Title: PAB1 – Polyadenylate-binding protein, cytoplasmic and nuclear in Saccharomyces cerevisiae [P04147]

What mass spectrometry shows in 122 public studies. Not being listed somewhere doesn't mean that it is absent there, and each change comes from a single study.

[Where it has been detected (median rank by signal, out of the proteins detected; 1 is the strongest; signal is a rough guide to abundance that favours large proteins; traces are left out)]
cultured cells; no. 110 of 2700 (98 studies, middle half 80 to 160)
meiotic cells; no. 140 of 2600 (1 study)
colonies; no. 160 of 2500 (1 study)
yeast bread (Triticum aestivum with Saccharomyces cerevisiae); no. 480 of 1400 (1 study)

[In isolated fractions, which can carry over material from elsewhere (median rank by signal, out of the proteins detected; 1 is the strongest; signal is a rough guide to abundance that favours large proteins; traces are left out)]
cultured cells, polysome fraction F2 (disomes); no. 9 of 920 (1 study)
cultured cells, polysome fraction F3; no. 19 of 840 (1 study)
cultured cells, chromatin; no. 56 of 4300 (2 studies, 45 to 67)
cultured cells, polysome fraction F4; no. 27 of 810 (1 study)
cultured cells, insoluble fraction; no. 61 of 3000 (2 studies)
cultured cells, heavy polysome fraction F5; no. 35 of 680 (1 study)
cultured cells, 6,000 g pellet; no. 99 of 4000 (1 study)
cultured cells, monosome fraction F1; no. 50 of 1000 (1 study)
cultured cells, 12,000 g pellet; no. 110 of 3600 (1 study)
cultured cells, 1,000 g pellet; no. 120 of 3900 (1 study)
cultured cells, 3,000 g pellet; no. 130 of 3900 (1 study)
cultured cells, soluble fraction; no. 100 of 2200 (4 studies, 54 to 200)
cultured cells, 24,000 g pellet; no. 130 of 3400 (1 study)
cultured cells, size-exclusion fraction 5 (high molecular weight); no. 60 of 610 (1 study)
cultured cells, nucleus; no. 140 of 3400 (2 studies, 130 to 150)
cultured cells, crude membranes; no. 150 of 3500 (1 study)
cultured cells, size-exclusion fraction 6 (high molecular weight); no. 65 of 580 (1 study)
cultured cells, 78,000 g pellet; no. 180 of 2800 (1 study)
cultured cells, cytosol; no. 190 of 2600 (1 study)
cultured cells, pellet fraction (high molecular weight complexes); no. 120 of 830 (1 study)
cultured cells, ribosomes; no. 180 of 1900 (1 study)
cultured cells, vacuoles; no. 150 of 1200 (3 studies, 49 to 160)
cultured cells, vacuolar membrane; no. 420 of 2600 (1 study)
cultured cells, mitochondria; no. 510 of 3000 (3 studies, 170 to 730)

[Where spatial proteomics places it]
cytosol; yeast cells

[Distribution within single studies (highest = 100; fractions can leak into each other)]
fractions of cultured cells: whole 100, crude membranes 36, carbonate-washed membranes 11, ER membranes, Rtn1 immunoisolation 9
fractions of cultured cells: 1,000 g pellet 100, 3,000 g pellet 95, 6,000 g pellet 84, 12,000 g pellet 78, down to 78,000 g pellet 41

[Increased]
nitrogen limitation (C/N 50) vs carbon limitation, in Saccharomyces cerevisiae chemostat cultures at dilution rate 0.2 per hour: 1.9-fold (n=2)
NatA knockout vs wild type, both grown on glycerol, in BY4741 yeast cells: 2.5-fold (n=3)
10 mM 3-AT (15 min) vs untreated, monosome fraction, in sucrose gradient fractions of formaldehyde-crosslinked cytoplasmic extracts from Saccharomyces cerevisiae BY4741 cells: 1.7-fold (n=4)

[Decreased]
tunicamycin (4 h) vs untreated, in wild-type Saccharomyces cerevisiae cells grown in SCD medium: 1.5-fold (n=4)
46 °C for 30 min vs 25 °C, in soluble fraction of Saccharomyces cerevisiae cultures: 2.3-fold (n=3)
Hsf1 depletion with Msn2/Msn4 deletion vs wild type, at 37 °C for 60 min, in Saccharomyces cerevisiae cells: 1.8-fold (n=3)
ethanol vs glucose as carbon source, wild type, in Saccharomyces cerevisiae cells: 2.1-fold (n=4)

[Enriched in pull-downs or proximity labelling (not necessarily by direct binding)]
HA-PUB1 WT pull-down vs background control pull-down, in anti-HA pull-downs from Saccharomyces cerevisiae cell lysates: 3.8-fold (n=5)
HA-PUB1 mutant N pull-down vs background control pull-down, in anti-HA pull-downs from Saccharomyces cerevisiae cell lysates: 2.4-fold (n=5)
Nhp2-myc pull-down vs control pull-down, in anti-myc immunoprecipitates from Saccharomyces cerevisiae cells: quantified only in Nhp2-myc IP (n=3)
Dhh1-TAP pull-down vs total extract, in TAP-tag purifications from Saccharomyces cerevisiae cells vs total protein extract of Saccharomyces cerevisiae cells: 8.1-fold (n=3)
Lsm1-TAP pull-down vs total extract, in TAP-tag purifications from Saccharomyces cerevisiae cells vs total protein extract of Saccharomyces cerevisiae cells: 4.8-fold (n=3)
Pab1-TAP pull-down vs total extract, in TAP-tag purifications from Saccharomyces cerevisiae cells vs total protein extract of Saccharomyces cerevisiae cells: 160-fold (n=3)
Myc-tagged N-terminal deletion Stm1 pull-down vs control pull-down, in anti-Myc pull-downs from Saccharomyces cerevisiae cells: 3.6-fold (n=3)
FLAG-tagged Jlp2 pull-down vs HA-tagged Jlp2 control, in anti-FLAG pull-downs from Saccharomyces cerevisiae cells: 7.1-fold (n=4)

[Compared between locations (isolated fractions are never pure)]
Elo3-isolated ER membranes vs whole cell lysate, in Saccharomyces cerevisiae cells expressing Elo3 bait grown in SCD complete medium: 5.5-fold lower (n=3)
Rtn1-isolated ER membranes vs whole cell lysate, in Saccharomyces cerevisiae cells expressing Rtn1 bait grown in SCD complete medium: 4.8-fold lower (n=3)

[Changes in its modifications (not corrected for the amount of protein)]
S119 phosphorylation (P04147): rim15 deletion vs wild type, both treated with rapamycin for 1 h, in Saccharomyces cerevisiae cells grown in synthetic dextrose complete medium: 3-fold higher (n=3)
S119 phosphorylation (P04147): nitrogen starvation vs exponential growth, wild type, in Saccharomyces cerevisiae wild-type cells grown in synthetic dextrose complete medium: 5-fold higher (n=6)
S125 phosphorylation (P04147): 8 days of starvation vs exponential growth, both untreated, in Saccharomyces cerevisiae cells grown in SD medium: quantified only in day 8 untreated (n=3)
S209 phosphorylation (P04147): nitrogen starvation vs exponential growth, wild type, in Saccharomyces cerevisiae wild-type cells grown in synthetic dextrose complete medium: 1.5-fold lower (n=6)
S247 phosphorylation (P04147): nitrogen starvation vs exponential growth, wild type, in Saccharomyces cerevisiae wild-type cells grown in synthetic dextrose complete medium: 2-fold higher (n=6)
S249 phosphorylation (P04147): rim15 deletion vs wild type, both treated with rapamycin for 1 h, in Saccharomyces cerevisiae cells grown in synthetic dextrose complete medium: 2.5-fold higher (n=3)
S249 phosphorylation (P04147): 8 days of starvation vs exponential growth, both untreated, in Saccharomyces cerevisiae cells grown in SD medium: quantified only in day 8 untreated (n=3)
S405 phosphorylation (P04147): nitrogen starvation vs exponential growth, wild type, in Saccharomyces cerevisiae wild-type cells grown in synthetic dextrose complete medium: 2.1-fold lower (n=6)
S405 phosphorylation (P04147): starvation vs exponential growth, in Saccharomyces cerevisiae BY4741 cells: 2-fold higher (n=2)
S560 phosphorylation (P04147): 8 days of starvation vs exponential growth, both untreated, in Saccharomyces cerevisiae cells grown in SD medium: quantified only in day 8 untreated (n=3)
S560 phosphorylation (P04147): starvation vs exponential growth, in Saccharomyces cerevisiae BY4741 cells: 6.3-fold higher (n=2)
T102 phosphorylation (P04147): 8 days of starvation vs exponential growth, both untreated, in Saccharomyces cerevisiae cells grown in SD medium: quantified only in day 8 untreated (n=3)
T102 phosphorylation (P04147): heat shock vs exponential growth, both untreated, in Saccharomyces cerevisiae cells grown in SD medium: quantified only in heat shock untreated (n=3)
T102 phosphorylation (P04147): nitrogen starvation vs exponential growth, wild type, in Saccharomyces cerevisiae wild-type cells grown in synthetic dextrose complete medium: 1.5-fold lower (n=6)